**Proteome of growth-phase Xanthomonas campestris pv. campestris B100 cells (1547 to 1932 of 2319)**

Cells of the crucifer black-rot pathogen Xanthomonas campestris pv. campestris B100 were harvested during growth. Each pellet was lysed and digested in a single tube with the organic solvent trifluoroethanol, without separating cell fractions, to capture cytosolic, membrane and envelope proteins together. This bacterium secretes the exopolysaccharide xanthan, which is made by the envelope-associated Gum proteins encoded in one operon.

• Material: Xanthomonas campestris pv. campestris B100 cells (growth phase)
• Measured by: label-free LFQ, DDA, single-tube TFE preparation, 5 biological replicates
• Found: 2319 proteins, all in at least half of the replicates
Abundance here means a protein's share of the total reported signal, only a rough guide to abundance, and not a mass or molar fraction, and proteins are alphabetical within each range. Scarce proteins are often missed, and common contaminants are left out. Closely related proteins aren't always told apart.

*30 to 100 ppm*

| Id | Protein |
| --- | --- |
| XCCB100_0026 | Exported protein |
| XCCB100_0117 |  |
| XCCB100_0126 | Exported putative lipase/esterase |
| XCCB100_0163 |  |
| XCCB100_0172 | DNA mimic protein DMP19 C-terminal domain-containing protein |
| XCCB100_0186 | Ergothioneine biosynthesis protein EgtB |
| XCCB100_0189 | Ferredoxin oxidoreductase |
| XCCB100_0222 | Conserved exported protein |
| XCCB100_0250 | Lysophosphatidylcholine-specific acyltransferase |
| XCCB100_0322 | Oxygenase subunit |
| XCCB100_0359 | Toxin SymE-like domain-containing protein |
| XCCB100_0440 |  |
| XCCB100_0458 |  |
| XCCB100_0466 |  |
| XCCB100_0467 | Oligopeptide transporter |
| XCCB100_0481 | Exported NDP-sugar epimerase |
| XCCB100_0511 | Sensory/regulatory protein RpfC |
| XCCB100_0525 | Exporter |
| XCCB100_0540 | Transcriptional regulator, lambda-repressor family |
| XCCB100_0542 |  |
| XCCB100_0558 |  |
| XCCB100_0627 | Exported protein |
| XCCB100_0684 | Two-component system response regulator |
| XCCB100_0707 | Membrane fusion protein |
| XCCB100_0725 |  |
| XCCB100_0765 |  |
| XCCB100_0787 |  |
| XCCB100_0790 |  |
| XCCB100_0803 | Two-component system response regulator protein |
| XCCB100_0833 | alanine transaminase |
| XCCB100_0836 | Flavohemoglobin expression-modulating QEGLA motif protein |
| XCCB100_0841 |  |
| XCCB100_0847 | Exported solute-binding protein |
| XCCB100_0896 | Membrane phospholipid phosphatase |
| XCCB100_0911 |  |
| XCCB100_0922 | Cell division protein ZapA |
| XCCB100_0929 | DUF1631 domain-containing protein |
| XCCB100_0935 |  |
| XCCB100_0952 | Uncharacterized protein |
| XCCB100_0964 | Membrane protein |
| XCCB100_1011 |  |
| XCCB100_1012 |  |
| XCCB100_1039 | Uncharacterized protein |
| XCCB100_1047 | HEPN domain-containing protein |
| XCCB100_1052 | Uncharacterized protein |
| XCCB100_1053 | Uncharacterized protein |
| XCCB100_1130 |  |
| XCCB100_1147 |  |
| XCCB100_1169 |  |
| XCCB100_1219 | Glycosyltransferase |
| XCCB100_1220 | Penicillin-binding protein 1B |
| XCCB100_1268 | Ribosomal RNA small subunit methyltransferase E |
| XCCB100_1271 |  |
| XCCB100_1299 |  |
| XCCB100_1306 | Membrane protein |
| XCCB100_1309 | histidine kinase |
| XCCB100_1316 |  |
| XCCB100_1323 | Glutathionylspermidine synthase |
| XCCB100_1350 |  |
| XCCB100_1353 |  |
| XCCB100_1382 | NADPH reductase |
| XCCB100_1399 | Secreted protein |
| XCCB100_1419 | PhzF family phenazine biosynthesis protein |
| XCCB100_1423 |  |
| XCCB100_1450 | Pirin-related protein |
| XCCB100_1465 |  |
| XCCB100_1524 | DUF72 domain-containing protein |
| XCCB100_1562 |  |
| XCCB100_1611 |  |
| XCCB100_1628 | Group 1 truncated hemoglobin |
| XCCB100_1630 | Short chain dehydrogenase |
| XCCB100_1643 |  |
| XCCB100_1645 |  |
| XCCB100_1662 | Secreted short-chain dehydrogenase |
| XCCB100_1755 |  |
| XCCB100_1757 | Secreted protein |
| XCCB100_1813 | DUF445 family protein |
| XCCB100_1814 | Plasmid replication/partition related protein |
| XCCB100_1822 | diguanylate cyclase |
| XCCB100_1852 | Stringent starvation protein B |
| XCCB100_1868 | Integrase |
| XCCB100_1878 | tRNA threonylcarbamoyladenosine biosynthesis protein TsaE |
| XCCB100_1880 |  |
| XCCB100_1918 |  |
| XCCB100_1961 | Heme ABC transporter ATP-binding protein CcmA |
| XCCB100_1968 |  |
| XCCB100_1970 | BolA family transcriptional regulator |
| XCCB100_1971 | Transcriptional regulator, LacI family |
| XCCB100_2030 | Uncharacterized protein |
| XCCB100_2054 |  |
| XCCB100_2061 |  |
| XCCB100_2065 |  |
| XCCB100_2109 | Amino acid-polyamine-organocation superfamily protein |
| XCCB100_2133 |  |
| XCCB100_2201 |  |
| XCCB100_2222 | Flagellar motor switch protein FliG |
| XCCB100_2234 | Cyclic di-GMP receptor atypical PilZ domain-containing protein |
| XCCB100_2265 |  |
| XCCB100_2283 |  |
| XCCB100_2303 | precorrin-2 dehydrogenase |
| XCCB100_2346 | Uncharacterized protein |
| XCCB100_2383 |  |
| XCCB100_2411 | Single-stranded DNA-binding protein |
| XCCB100_2478 |  |
| XCCB100_2488 |  |
| XCCB100_2509 |  |
| XCCB100_2515 |  |
| XCCB100_2516 | 1,4-lactonase |
| XCCB100_2530 | Pirin-related protein |
| XCCB100_2604 | histidine kinase |
| XCCB100_2612 | DUF488 domain-containing protein |
| XCCB100_2639 | Acidic amino acid rich protein |
| XCCB100_2650 | RNA-directed DNA polymerase |
| XCCB100_2679 | Metal-dependent hydrolase superfamily protein |
| XCCB100_2759 | Methyltransferase |
| XCCB100_2782 | DUF3060 domain-containing protein |
| XCCB100_2793 | Membrane fusion protein |
| XCCB100_2827 | MurNAc-LAA domain-containing protein |
| XCCB100_2843 | Exported protein |
| XCCB100_2852 | diguanylate cyclase |
| XCCB100_2863 | Photolyase |
| XCCB100_2864 |  |
| XCCB100_2866 |  |
| XCCB100_2875 | Outer membrane lipoprotein |
| XCCB100_2918 | PapC family outer membrane usher protein |
| XCCB100_2924 | diguanylate cyclase |
| XCCB100_2927 |  |
| XCCB100_2943 |  |
| XCCB100_2992 | Uncharacterized protein |
| XCCB100_3008 | diguanylate cyclase |
| XCCB100_3023 | DSBA-like thioredoxin domain-containing protein |
| XCCB100_3036 |  |
| XCCB100_3108 | Immunity MXAN-0049 protein domain-containing protein |
| XCCB100_3125 | Serine/threonine phosphoprotein phosphatase |
| XCCB100_3164 | Two-component system regulatory protein |
| XCCB100_3165 |  |
| XCCB100_3166 |  |
| XCCB100_3169 | Tetratricopeptide repeat protein |
| XCCB100_3181 |  |
| XCCB100_3195 | Membrane protein |
| XCCB100_3227 | Uncharacterized protein |
| XCCB100_3232 | Secreted protein |
| XCCB100_3269 | O-Glycosyl hydrolase family 30 protein |
| XCCB100_3278 | Type I site-specific deoxyribonuclease (Specificity subunit) |
| XCCB100_3315 |  |
| XCCB100_3336 |  |
| XCCB100_3337 |  |
| XCCB100_3367 |  |
| XCCB100_3372 | Methyltransferase type 11 domain-containing protein |
| XCCB100_3373 |  |
| XCCB100_3420 |  |
| XCCB100_3433 |  |
| XCCB100_3472 |  |
| XCCB100_3479 |  |
| XCCB100_3487 | Membrane protein |
| XCCB100_3540 | Uncharacterized protein |
| XCCB100_3562 |  |
| XCCB100_3611 |  |
| XCCB100_3617 | Secreted protein |
| XCCB100_3625 |  |
| XCCB100_3666 |  |
| XCCB100_3670 |  |
| XCCB100_3684 | Glycosyltransferase |
| XCCB100_3688 | General secretion pathway protein |
| XCCB100_3697 |  |
| XCCB100_3703 | YjgP/YjgQ family permease |
| XCCB100_3706 | DNA polymerase III holoenzyme chi subunit |
| XCCB100_3758 |  |
| XCCB100_3760 |  |
| XCCB100_3833 |  |
| XCCB100_3843 | DUF6630 domain-containing protein |
| XCCB100_3846 | ABC transporter domain-containing protein |
| XCCB100_3864 | D-amino-acid oxidase |
| XCCB100_3920 | N-acetyltransferase |
| XCCB100_3927 | Glycosyltransferase |
| XCCB100_3935 | Membrane protein |
| XCCB100_3937 |  |
| XCCB100_3956 | Cell division protein FtsX |
| XCCB100_3992 | Secreted protein |
| XCCB100_3994 | Membrane protein |
| XCCB100_4001 |  |
| XCCB100_4013 | SURF1-like protein |
| XCCB100_4027 |  |
| XCCB100_4032 | Exported protein |
| XCCB100_4038 | Glycosyltransferase |
| XCCB100_4124 |  |
| XCCB100_4129 | histidine kinase |
| XCCB100_4192 | Glycosyltransferase |
| XCCB100_4194 | DUF4276 family protein |
| XCCB100_4203 |  |
| XCCB100_4206 | Oxidoreductase |
| XCCB100_4207 | Pteridine-dependent deoxygenase like protein |
| XCCB100_4264 | Secreted protein |
| XCCB100_4296 |  |
| XCCB100_4314 | Restriction endonuclease |
| XCCB100_4336 | Regulator of ribonuclease activity B domain-containing protein |
| XCCB100_4360 |  |
| XCCB100_4386 | Alpha-ketoglutarate permease |
| XCCB100_4395 | Enterochelin esterase |
| XCCB100_4421 | Autotransporter domain-containing protein |
| XCCB100_4428 | Transporter |
| XCCB100_4431 | STAS domain-containing protein |
| XCCB100_4436 | RmuC family DNA recombination protein |
| XCCB100_4445 | Signal transduction protein |

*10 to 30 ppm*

| Id | Description |
| --- | --- |
| XCCB100_0015 | Small putative membrane protein |
| XCCB100_0025 | M23ase beta-sheet core domain-containing protein |
| XCCB100_0081 | Exported protein |
| XCCB100_0084 | Neutral metalloproteinase |
| XCCB100_0114 |  |
| XCCB100_0138 | Exported protein |
| XCCB100_0139 | Exported protein |
| XCCB100_0180 | ABC transporter ATP-binding component |
| XCCB100_0262 | Membrane protein |
| XCCB100_0304 | Oxidoreductase |
| XCCB100_0307 | Polysaccharide deacetylase |
| XCCB100_0309 | N-carbamoyl-L-amino-acid hydrolase |
| XCCB100_0318 |  |
| XCCB100_0336 |  |
| XCCB100_0338 |  |
| XCCB100_0346 | Exported protein |
| XCCB100_0362 | AbiV family abortive infection protein |
| XCCB100_0395 |  |
| XCCB100_0436 |  |
| XCCB100_0447 | Oxidoreductase |
| XCCB100_0501 | Membrane-anchored dehalogenase-like hydrolase |
| XCCB100_0514 | Membrane-anchored protein |
| XCCB100_0539 | DUF3426 domain-containing protein |
| XCCB100_0556 | ATPase AAA-type core domain-containing protein |
| XCCB100_0573 |  |
| XCCB100_0624 | X-Tfes XVIPCD domain-containing protein |
| XCCB100_0632 | GST C-terminal domain-containing protein |
| XCCB100_0634 | Membrane protein |
| XCCB100_0649 | Transcriptional regulator, Rrf2 family |
| XCCB100_0661 |  |
| XCCB100_0664 | Metal ion transporter |
| XCCB100_0681 |  |
| XCCB100_0710 | diguanylate cyclase |
| XCCB100_0717 | Solute-binding protein family 3/N-terminal domain-containing protein |
| XCCB100_0727 |  |
| XCCB100_0755 | Exported protein |
| XCCB100_0783 |  |
| XCCB100_0811 |  |
| XCCB100_0852 |  |
| XCCB100_0900 | Exported protein |
| XCCB100_0925 |  |
| XCCB100_0979 | Hydroxyacylglutathione hydrolase |
| XCCB100_0987 | Carbohydrate-binding protein |
| XCCB100_1078 |  |
| XCCB100_1082 |  |
| XCCB100_1095 |  |
| XCCB100_1119 | DUF3014 domain-containing protein |
| XCCB100_1161 |  |
| XCCB100_1175 | Thioesterase |
| XCCB100_1206 | ATP-dependent RNA helicase |
| XCCB100_1214 |  |
| XCCB100_1226 | ADP-ribosylglycohydrolase |
| XCCB100_1227 |  |
| XCCB100_1236 | Virulence factor similar to eukaryotic protein involved in reorganization of the cytoskeleton |
| XCCB100_1270 | ADP compounds hydrolase |
| XCCB100_1308 | histidine kinase |
| XCCB100_1319 | Voltage-gated ion channel superfamily protein |
| XCCB100_1322 | Secreted protein |
| XCCB100_1333 | Tryptophan halogenase, probable |
| XCCB100_1336 | Stress-induced protein |
| XCCB100_1397 | SET domain-containing protein-lysine N-methyltransferase |
| XCCB100_1405 | Pyridoxal phosphate homeostasis protein |
| XCCB100_1412 | Transporter-like membrane protein |
| XCCB100_1444 | Haloacid dehalogenase-like hydrolase family protein |
| XCCB100_1473 | Carbon-nitrogen hydrolase family protein |
| XCCB100_1521 | Pseudouridine synthase |
| XCCB100_1528 | ABC transporter permease and ATP-binding protein |
| XCCB100_1543 |  |
| XCCB100_1547 |  |
| XCCB100_1616 |  |
| XCCB100_1618 |  |
| XCCB100_1687 |  |
| XCCB100_1736 | Outer membrane lipoprotein Blc |
| XCCB100_1745 | Lipoprotein |
| XCCB100_1788 |  |
| XCCB100_1816 | Major facilitator superfamily protein, probable |
| XCCB100_1825 |  |
| XCCB100_1875 |  |
| XCCB100_1886 |  |
| XCCB100_1892 |  |
| XCCB100_1927 | Fe-S metabolism associated domain-containing protein |
| XCCB100_1950 |  |
| XCCB100_1955 | Thiol:disulfide interchange protein (C-type cytochrome biogenesis protein CcmG) |
| XCCB100_1963 | Omega-amidase YafV |
| XCCB100_1987 |  |
| XCCB100_2035 |  |
| XCCB100_2067 | Phage-related integrase |
| XCCB100_2088 |  |
| XCCB100_2094 | DNA-binding transcriptional regulator |
| XCCB100_2144 |  |
| XCCB100_2177 | ParA family ATPase |
| XCCB100_2216 | Flagellar motor switch protein FliM |
| XCCB100_2229 | NDP-sugar aminotransferase |
| XCCB100_2264 |  |
| XCCB100_2300 | Molybdopterin molybdenumtransferase |
| XCCB100_2315 |  |
| XCCB100_2317 | Oxidoreductase |
| XCCB100_2329 | Membrane protein |
| XCCB100_2409 | TIGR03761 family integrating conjugative element protein |
| XCCB100_2439 | TIGR03759 family integrating conjugative element protein |
| XCCB100_2485 |  |
| XCCB100_2541 | Competence-damaged protein |
| XCCB100_2552 |  |
| XCCB100_2623 | Phage-related protein |
| XCCB100_2698 |  |
| XCCB100_2719 | Alpha/beta hydrolase |
| XCCB100_2721 | N-acetylmuramoyl-L-alanine amidase |
| XCCB100_2724 | NUDIX hydrolase family protein |
| XCCB100_2728 |  |
| XCCB100_2740 |  |
| XCCB100_2745 | IS1480b transposase |
| XCCB100_2768 |  |
| XCCB100_2775 | ABC transporter permease |
| XCCB100_2790 |  |
| XCCB100_2867 | Glutathione S-transferase family protein |
| XCCB100_2868 | Secreted protein |
| XCCB100_2873 | NAD/FAD-binding protein |
| XCCB100_2930 | Zinc metalloprotease |
| XCCB100_2963 |  |
| XCCB100_2984 | L,D-TPase catalytic domain-containing protein |
| XCCB100_2988 | PhnA-like phosphonoacetate hydrolase |
| XCCB100_2991 | Heat shock protein |
| XCCB100_3016 | Monooxygenase |
| XCCB100_3035 | Protein with N-terminal anti sigma-E factor domain |
| XCCB100_3045 | TonB-dependent outer membrane receptor |
| XCCB100_3046 |  |
| XCCB100_3128 | DNA-binding protein |
| XCCB100_3143 | DUF2314 domain-containing protein |
| XCCB100_3157 | histidine kinase |
| XCCB100_3170 | Hsp90-family heat shock protein |
| XCCB100_3281 | Mrr restriction endonuclease, probable |
| XCCB100_3335 | DNA-directed DNA polymerase |
| XCCB100_3345 |  |
| XCCB100_3357 |  |
| XCCB100_3366 |  |
| XCCB100_3431 | Small-conductance mechanosensitive channel |
| XCCB100_3475 |  |
| XCCB100_3484 | Molybdenum cofactor biosynthesis protein B |
| XCCB100_3501 | MIP18 family-like domain-containing protein |
| XCCB100_3527 | histidine kinase |
| XCCB100_3536 | CMP/dCMP-type deaminase domain-containing protein |
| XCCB100_3556 | Histone deacetylase family protein |
| XCCB100_3559 |  |
| XCCB100_3590 |  |
| XCCB100_3598 | Membrane protein |
| XCCB100_3605 | DUF3228 family protein |
| XCCB100_3615 | Secreted protein |
| XCCB100_3619 | 8-oxo-dGTP diphosphatase |
| XCCB100_3628 |  |
| XCCB100_3679 | Glycosyltransferase |
| XCCB100_3687 | General secretion pathway protein M |
| XCCB100_3751 |  |
| XCCB100_3762 | Phasin-family protein |
| XCCB100_3765 | Regulatory protein, TfoX family |
| XCCB100_3775 | Copper resistance protein B |
| XCCB100_3808 | Uracil-DNA glycosylase-like domain-containing protein |
| XCCB100_3852 | Aromatic ring-opening dioxygenase |
| XCCB100_3866 | Isochorismatase |
| XCCB100_3870 | Uncharacterized protein |
| XCCB100_3874 | Uncharacterized protein |
| XCCB100_3885 | Carbohydrate-binding enzyme |
| XCCB100_3938 | Conserved putative membrane protein |
| XCCB100_3949 | HTH OST-type domain-containing protein |
| XCCB100_3954 |  |
| XCCB100_3972 | Hydrophobe/amphiphile efflux-1 (HAE1) family transporter |
| XCCB100_3979 | Secreted protein |
| XCCB100_3991 | Dipeptide epimerase |
| XCCB100_4016 |  |
| XCCB100_4061 | Competence related protein |
| XCCB100_4102 | ABC transporter permease |
| XCCB100_4114 | Roadblock/LAMTOR2 domain-containing protein |
| XCCB100_4123 |  |
| XCCB100_4147 | Secreted protein |
| XCCB100_4208 | AMP-dependent synthetase and ligase family protein |
| XCCB100_4214 | Secreted protein |
| XCCB100_4277 | histidine kinase |
| XCCB100_4312 |  |
| XCCB100_4328 |  |
| XCCB100_4345 | Tryptophan halogenase |
| XCCB100_4404 | DNA-binding protein |
| XCCB100_4419 |  |
| XCCB100_4444 | Membrane protein |